Cadherin-related family member 4 (Cdhr4), Mus musculus

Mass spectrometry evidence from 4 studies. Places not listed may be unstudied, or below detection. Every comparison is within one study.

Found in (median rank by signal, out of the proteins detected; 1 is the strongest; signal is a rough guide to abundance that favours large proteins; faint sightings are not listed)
lung; #3700 of 8000 (2 studies, 1900 to 5600)
brain endothelial cells; #3600 of 7200 (1 study)
astrocytes; #4200 of 6200 (1 study)